Metabolites identified in oral cavity swabs of late preterm human infants

The mouths of human infants born late preterm were swabbed as part of a study that sampled several body sites. Swab material was extracted with ethanol and analysed by untargeted reversed-phase LC-MS/MS in positive ion mode. Compounds were named by matching fragment spectra to reference libraries, so only a small set of well-matching molecules is reported.

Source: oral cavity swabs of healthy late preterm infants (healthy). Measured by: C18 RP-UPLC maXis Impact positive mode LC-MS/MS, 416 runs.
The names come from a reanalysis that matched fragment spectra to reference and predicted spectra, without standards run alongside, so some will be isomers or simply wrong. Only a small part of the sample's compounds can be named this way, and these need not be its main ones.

- Phenylalanine | found in 313 of 416 runs
- Tryptophan | found in 85 of 416 runs
- Tyrosine | found in 74 of 416 runs
- Urocanic acid | found in 26 of 416 runs

Urocanic acid forms when histidine is broken down and is abundant on skin, so it may partly come from contact with surrounding skin.